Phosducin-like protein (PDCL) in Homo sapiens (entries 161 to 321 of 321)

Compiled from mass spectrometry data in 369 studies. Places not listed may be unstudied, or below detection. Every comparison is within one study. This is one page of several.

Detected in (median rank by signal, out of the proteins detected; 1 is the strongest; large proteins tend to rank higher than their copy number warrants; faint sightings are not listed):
brain organoids (Homo sapiens with Oropouche virus) — #3600 of 5200 (1 study)
KM12C cells — #4100 of 6800 (1 study)
skin organoid epidermis — #4200 of 7100 (1 study)
osteosarcoma cells — #4200 of 7100 (1 study)
A673 cells — #3900 of 5900 (2 studies, 3800 to 4000)
iPSC-derived astrocytes (Homo sapiens with JC polyomavirus) — #4400 of 7600 (1 study)
midbrain organoids — #4000 of 6300 (1 study)
MEG-01 cells — #4400 of 7300 (2 studies)
pericytes (Homo sapiens with Severe acute respiratory syndrome coronavirus 2) — #4100 of 6500 (1 study)
pericytes (Homo sapiens with Human immunodeficiency virus 1 with Severe acute respiratory syndrome coronavirus 2) — #4200 of 6500 (1 study)
osteoblasts — #4300 of 7100 (1 study)
pancreatic islets — #4300 of 6900 (1 study)
pluripotent stem cells — #3900 of 5600 (1 study)
glioblastoma cells — #4800 of 8700 (2 studies)
thoracic aorta — #4300 of 6800 (1 study)
giant cell tumor of bone cells — #4400 of 7000 (1 study)
HUVEC-CS cells — #4000 of 5900 (1 study)
iPSC-derived microglia — #4300 of 6700 (2 studies, 4100 to 4500)
MIA PaCa-2 cells — #4400 of 7000 (3 studies, 2800 to 4700)
MM.1S cells — #4600 of 7600 (2 studies, 4200 to 4900)
D283 Med cells — #5200 of 9600 (1 study)
cerebral cortex — #4100 of 6100 (2 studies, 3700 to 4600)
HepG2 cells — #4800 of 8200 (5 studies, 3900 to 5300)
articular chondrocytes — #4500 of 7200 (1 study)
SW620 cells — #4400 of 6800 (3 studies, 3900 to 5300)
HMy2.C1R cells — #4700 of 7700 (1 study)
H441 cells — #4700 of 7700 (2 studies, 4600 to 4800)
2-cell embryo — #4200 of 6100 (1 study)
metastatic pancreatic ductal adenocarcinoma tumor — #4500 of 7000 (1 study)
iPSC-derived neural cells — #4900 of 8300 (1 study)
liver metastasis — #4500 of 7000 (1 study)
SW1463 cells — #5000 of 8600 (1 study)
iPSC-derived endothelial cells — #4500 of 6700 (1 study)
293T cells (Homo sapiens with Severe acute respiratory syndrome coronavirus 2) — #4800 of 7600 (1 study)
293T cells — #4800 of 7600 (1 study)
1BR3-hTERT cells — #4700 of 7400 (1 study)
leukemic stem/progenitor cells — #4900 of 7800 (1 study)
breast — #4700 of 7300 (1 study)
U1 cells (Homo sapiens with Human immunodeficiency virus 1) — #4400 of 6400 (1 study)
GP2d cells — #4500 of 6700 (1 study)
VCaP cells — #4700 of 7100 (1 study)
white matter — #4600 of 6900 (1 study)
SEM cells — #5000 of 8100 (1 study)
OECM-1 cells — #4600 of 6700 (1 study)
LS180 cells — #5900 of 11000 (1 study)
colorectal tumor — #5700 of 10000 (1 study)
Huh7 cells — #5200 of 8200 (5 studies, 3400 to 6500)
valve interstitial cells — #5000 of 7600 (1 study)
iPSC-derived retinal pigment epithelium — #5000 of 7600 (1 study)
GAMG cells — #4900 of 7400 (1 study)
mobilized peripheral blood CD34+ cells — #5300 of 8300 (1 study)
pancreatic tumor — #5100 of 7600 (1 study)
fibroblasts (Homo sapiens with Murine respirovirus) — #5000 of 7300 (1 study)
JJN-3 cells — #5400 of 8400 (1 study)
MCF10A cells — #5000 of 7400 (3 studies, 4800 to 5100)
CD4+ T cells — #5100 of 7700 (2 studies, 5000 to 5300)
WM239A cells — #4900 of 7100 (1 study)
mammary xenograft tumor (Homo sapiens with Mus musculus) — #5300 of 8100 (1 study)
Huh7 cells (Homo sapiens with Severe acute respiratory syndrome coronavirus 2) — #5100 of 7600 (1 study)
HT-1080 cells — #5400 of 8200 (1 study)
Merkel cell carcinoma xenograft tumor (Homo sapiens with Mus musculus) — #6200 of 11000 (1 study)
LS1034 cells — #5300 of 7900 (1 study)
IMR-90 cells — #5200 of 7500 (1 study)
A431 cells — #5400 of 7900 (1 study)
NCI-H1975 cells — #5500 of 7900 (1 study)
MDA-MB-468 cells — #6800 of 11000 (1 study)
SK-MEL-28 cells — #6900 of 11000 (1 study)

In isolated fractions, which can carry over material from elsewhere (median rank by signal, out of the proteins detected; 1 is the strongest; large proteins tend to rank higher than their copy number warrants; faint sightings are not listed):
HEK293F cells, cytoplasm — #1700 of 5700 (1 study)
fibroblasts, cytosol — #1800 of 6100 (1 study)

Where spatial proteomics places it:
cytosol, including cytoskeleton (UniProt gives cell projection and cilium) — HCC827 cells, MCF7 cells
cytosol (UniProt gives cell projection and cilium) — NCI-H1975 cells, HEK293 cells

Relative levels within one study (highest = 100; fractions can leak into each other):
MCF7 cells 100, LCC2 cells 71, HCC1187 cells 67, HCC1954 cells 65, down to SK-BR-3 cells 47
MCF7 cells 100, HCC1419 cells 78, MDA-MB-157 cells 68, T47D cells 66, down to HCC38 cells 55
CAL-33 cells 100, HEK293T cells 54, Jurkat cells 37, SK-N-AS cells 29
PLC/PRF/5 cells 100, PH5CH hepatocytes 84, Hep3B cells 78, SNU-387 cells 67, down to Huh7 cells 48
PLC/PRF/5 cells 100, PH5CH-LTm cells 93, PH5CH cells 84, Hep3B cells 78, down to Huh7 cells 48
ES-2 cells 100, A2780 cells 72, NIH:OVCAR-3 cells 69, IGROV1 cells 67, down to KURAMOCHI cells 43

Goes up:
covalent PIN1 inhibitor CL41 vs DMSO, in cultured human cells: 1.3× (n=2)
Torin plus CK2 inhibitor vs Torin alone, in cultured human cells (FamC set): 1.4× (n=4)
late basophilic stage vs proerythroblast/early basophilic stage, in FACS-sorted erythroid cells from in vitro differentiation of human CD34+ hematopoietic stem and progenitor cells: 1.6× (n=4)
5 µM FRB56 vs untreated, in patient-derived GNS166 glioma stem cells cultured as adherent neural stem cell cultures: 1.8× (n=4)
MLN4924 (2 µM, 24 h) vs DMSO, in human HEK293T cells: 1.8× (n=3)
MG132 vs DMSO in complete medium, in human HEK293T cells: 2.5× (n=4)
MLN4924 vs DMSO in complete medium, in human HEK293T cells: 1.8× (n=4)
MG132 vs DMSO in cysteine-free medium, in human HEK293T cells: 1.9× (n=4)
MLN4924 vs DMSO in cysteine-free medium, in human HEK293T cells: 1.5× (n=4)
iPSC 201B7 vs parental dermal fibroblasts, in human induced pluripotent stem cells 201B7 vs human dermal fibroblasts HDF1388 in culture: 2.1× (n=3)
day 15 of differentiation vs day 0, wild type, in human LUHMES cells differentiated towards neurons in culture: 1.6× (n=3)
transformed M1B26 cells vs MCF10A cells, in FACS-sorted green-labelled human M1B26 cells (transformed MCF10A derivative) vs FACS-sorted red-labelled human MCF10A breast epithelial cells: 1.7× (n=5)
TGF-β1 (10 days) vs untreated, in human MCF10A cells: 1.4× (n=2)
long-term estrogen-deprived (LTED) vs parental, both serum-starved and unstimulated, in human MCF7 breast cancer cells: 1.7× (n=3)
long-term estrogen-deprived (LTED) cells in their own estrogen-free medium vs parental cells in normal medium, in human MCF7 breast cancer cells: 1.5× (n=3)
IGF1 supplementation vs none, day 5 of differentiation, in primary human myotubes differentiated in culture from skeletal muscle myoblasts in serum-free medium: 2.3× (n=4)
IGF1 supplementation vs none, day 10 of differentiation, in primary human myotubes differentiated in culture from skeletal muscle myoblasts in serum-free medium: 2.2× (n=4)
ONECUT2 induction with doxycycline vs uninduced, in human NCI-H510 small cell lung cancer cells with doxycycline-inducible ONECUT2: 1.8× (n=4)
3 nM carfilzomib (16 h) vs DMSO, in human OPM2 multiple myeloma cells: 1.4× (n=3)
day 3 vs day 0 of neuronal induction, 2D culture, in human ReNcell neural stem cells differentiated into neurons: 1.4× (n=2)
day 8 vs day 0 of neuronal induction, 2D culture, in human ReNcell neural stem cells differentiated into neurons: 1.4× (n=2)
acidic pH 6.4 vs pH 7.4, both in hypoxia, in human SW1222 colorectal cancer cells: 1.5× (n=3)
chronic vs acute stimulation at day 8, in in vitro stimulated primary human T cells: 2× (n=3)

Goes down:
6 Gy irradiation (48 h) vs untreated, in PBRM1 knockout cells, in human 1BR3-hTERT immortalized fibroblasts: 1.4× (n=2)
22Rv1 prostate cancer cells vs benign RWPE-1 cells, both in MEM, in human 22Rv1 prostate cancer cells vs human RWPE-1 benign prostate epithelial cells: 1.6× (n=3)
PR8 wild-type influenza A virus infection vs mock, in human A549 cells: 1.6× (n=6)
A. baumannii outer membrane vesicles (100 μg/ml, 3 h) vs PBS, in human A549 lung epithelial cells: 1.5× (n=5)
prototypic OROV BeAn infection vs mock, in brain organoids derived from human induced pluripotent stem cells: 2.1× (n=3)
WEHI-092 (10 µM, 6 h) vs DMSO, in human DLD-1 colorectal cancer cells: 1.6× (n=5)
WEHI-092 (6 h) vs DMSO, in human DLD-1 colorectal adenocarcinoma cells: 1.6× (n=5)
BI03058451 (1 µM, 24 h) vs DMSO, in human HEK293 cells: 1.5× (n=3)
cycloheximide (100 µg/ml, 24 h) vs DMSO, in human HEK293 cells: 1.4× (n=3)
CC-885 (1 µM, 24 h) vs DMSO, in human HEK293 cells: 1.5× (n=3)
hypoxia (1% O2, 1 week) vs normoxia (21% O2), in human HEK293 wild-type cells: 1.6× (n=3)
cysteine-free vs cysteine-containing medium, non-targeting siRNA, in human HEK293T cells: 1.6× (n=3)
narciclasine (24 h) vs DMSO, in human HMC3 microglial cells: 1.8× (n=3)
PHD2 and GSTP1 double knockout vs control, in human HT29 colorectal cancer cells: 1.6× (n=3)
lesional psoriasis skin vs healthy control skin, in laser-microdissected inner epidermis (excluding stratum corneum) of human skin biopsies: 1.9× (n=8)
day 60 vs day 5 of maturation, cTnC D65A mutant, in human iPSC-derived cardiomyocytes: 5.2× (n=3)
day 11 of differentiation vs day 0 iPSCs, in human Ff-I01 iPSCs differentiated into hepatocyte-like cells in 2D culture: 1.8× (n=3)
day 13 of differentiation vs day 0 iPSCs, in human Ff-I01 iPSCs differentiated into hepatocyte-like cells in 2D culture: 2.3× (n=3)
day 21 of differentiation vs day 0 iPSCs, in human Ff-I01 iPSCs differentiated into hepatocyte-like cells in 2D culture: 2.2× (n=3)
LNCaP prostate cancer cells vs benign RWPE-1 cells, both in MEM, in human LNCaP prostate cancer cells vs human RWPE-1 benign prostate epithelial cells: 1.8× (n=3)
compound T (48 h) vs DMSO, in human LNCaP cells: 1.7× (n=3)
WEHI-092 (10 µM, 24 h) vs DMSO, in human MDA-MB-231 breast cancer cells: 1.8× (n=5)
WEHI-092 (6 h) vs DMSO, in human MDA-MB-231 breast cancer cells: 1.7× (n=5)
WEHI-092 (24 h) vs DMSO, in human MDA-MB-231 breast cancer cells: 1.8× (n=5)
YKL-06-102 (24 h) vs DMSO, in human MM.1S multiple myeloma cells: 1.3× (n=2)
E14 (1 µM, 18 h) vs DMSO, in human MM.1S multiple myeloma cells: 1.6× (n=4)
M1 polarization (LPS + IFN-gamma) vs M2 polarization (IL-4 + IL-13), in in vitro polarized macrophages derived from blood monocytes of healthy donors: 2.6× (n=3)
day 10 vs day 1 of differentiation, without IGF1, in primary human myotubes differentiated in culture from skeletal muscle myoblasts in serum-free medium: 2.7× (n=4)
day 59 duct-like organoids vs day 13 pancreatic progenitors, in pancreatic cells differentiated in vitro from human embryonic stem cell line HUES8: 1.4× (n=3)
500 nM brequinar (7 days) vs DMSO, in human PaTu-8902 pancreatic cancer cells: 1.7× (n=3)
5 uM brequinar (7 days) vs DMSO, in human PaTu-8902 pancreatic cancer cells: 2.4× (n=3)
PC3 prostate cancer cells vs benign RWPE-1 cells, both in MEM, in human PC3 prostate cancer cells vs human RWPE-1 benign prostate epithelial cells: 1.9× (n=3)
compound T (48 h) vs DMSO, in human PC3 cells: 1.5× (n=3)
KSFM vs MEM culture medium in RWPE-1 cells, in human RWPE-1 benign prostate epithelial cells: 1.6× (n=3)
10 µM TBBPA vs DMSO (4 days), in in vitro differentiated human SGBS adipocytes: 1.5× (n=4)
rosiglitazone vs DMSO (8 days), in in vitro differentiated human SGBS adipocytes: 1.6× (n=3)
MZ1-resistant vs parental, in human SUM159 breast cancer cells: 2× (n=4)
SW620 vs SW480 cells, in human SW620 colorectal adenocarcinoma cells vs human SW480 colorectal adenocarcinoma cells: 1.5× (n=3)
2% DMSO vs N2B27 medium without DMSO, in human naive pluripotent stem cells differentiated in 2D culture toward trophectoderm: 1.6×
temozolomide for 6 days vs untreated, in human U251 glioblastoma cells under continuous temozolomide treatment: 1.8× (n=5)

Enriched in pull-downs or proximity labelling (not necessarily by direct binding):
RAF1 catalytic domain-TurboID vs GFP-TurboID, both in full medium, in streptavidin pull-downs of biotinylated proteins from human cells with doxycycline-inducible TurboID fusions: 2.7× (n=3)
RAF1 catalytic domain-TurboID vs GFP-TurboID, both serum starved for 20 h, in streptavidin pull-downs of biotinylated proteins from human cells with doxycycline-inducible TurboID fusions: 3.2× (n=3)
RAF1 catalytic domain-TurboID vs GFP-TurboID, both amino acid starved for 30 min, in streptavidin pull-downs of biotinylated proteins from human cells with doxycycline-inducible TurboID fusions: 2.6× (n=3)
anti-CCT3 IP vs mock IgG IP, cytoplasmic fraction, in pull-downs from the cytoplasmic fraction of DSP-crosslinked human HEK293-F cells: quantified only in cytoplasm CCT3 (n=4)
anti-CCT3 IP vs mock IgG IP, nuclear fraction, in pull-downs from the nuclear fraction of DSP-crosslinked human HEK293-F cells: quantified only in nucleus CCT3 (n=4)
GFP-TRIB3 pull-down vs GFP alone, in anti-GFP pull-downs from human HEK293T cells transiently expressing GFP-fusion proteins: 10× (n=3)
GFP-TRIB3 N-terminal deletion pull-down vs GFP alone, in anti-GFP pull-downs from human HEK293T cells transiently expressing GFP-fusion proteins: 13× (n=3)
GFP-TRIB3 C-terminal deletion pull-down vs GFP alone, in anti-GFP pull-downs from human HEK293T cells transiently expressing GFP-fusion proteins: 11× (n=3)
PSMA4-BirA* pull-down vs BirA* alone, in streptavidin pull-downs from human HEK293T (Flp-In T-REx 293) cells with tetracycline-induced expression of the biotin ligase BirA*, grown with biotin: 2.5× (n=4)

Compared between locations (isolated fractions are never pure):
nucleus vs cytosol, resting cells, in Homo sapiens CD4+ T cells: 3.3× lower (n=3)
membrane/organelle fraction vs cytosol, resting cells, in Homo sapiens CD4+ T cells: 2.4× lower (n=3)
nuclear fraction vs cytoplasmic fraction, in Homo sapiens HEK293F cells: 3.5× lower (n=4)
HepG2 cells vs PH5CH hepatocytes, in Homo sapiens: 1.6× lower (n=3)
KURAMOCHI vs NIHOVCAR3 cells, in Homo sapiens: 1.6× lower (n=6)
nucleus vs whole cell input, in human neural stem cells: 1.7× lower (n=4)
nucleus vs cytosol, in human neural stem cells: 1.8× lower (n=4)
RKO cells vs iPSCs, in Homo sapiens: 1.5× lower (n=3)

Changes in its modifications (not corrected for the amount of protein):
S296 phosphorylation (Q13371): hypoxia and glucose deprivation vs normoxia and glucose-replete, in human 5637 bladder cancer cells: 1.6× lower (n=3)
S296 phosphorylation (Q13371): overnight delay vs direct processing, both snap-frozen, in mononuclear cells from acute myeloid leukemia patient blood, snap-frozen: 2.2× lower (n=2)
S296 phosphorylation (Q13371): cisplatin for 24 h vs untreated, V5-CT45 cells, in human OVCAR5 ovarian cancer cells: 1.7× lower (n=4)
S296 phosphorylation (Q13371): LB-100 (4 µM, 12 h) vs untreated, in human SW-480 colorectal adenocarcinoma cells: 1.9× lower (n=4)